## BT_3463 (DUF4292 domain-containing protein) in Bacteroides thetaiotaomicron

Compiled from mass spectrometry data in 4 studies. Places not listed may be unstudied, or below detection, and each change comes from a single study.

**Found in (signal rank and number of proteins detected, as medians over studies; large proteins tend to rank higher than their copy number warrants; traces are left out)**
* cultured cells; no. 1000 of 1900 (2 studies, 840 to 1200)
* cultured cells (Bacteroides thetaiotaomicron with Agathobacter rectalis); no. 1400 of 2000 (1 study)

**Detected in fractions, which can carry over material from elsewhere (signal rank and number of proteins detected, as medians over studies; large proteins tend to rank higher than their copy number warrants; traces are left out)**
* cultured cells, membranes; no. 460 of 3200 (1 study)

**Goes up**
* glucose-6-phosphate dehydrogenase (BT1221) deletion vs wild type [outer membrane vesicles from cultures of Bacteroides thetaiotaomicron VPI-5482]: 2.1-fold (n=5)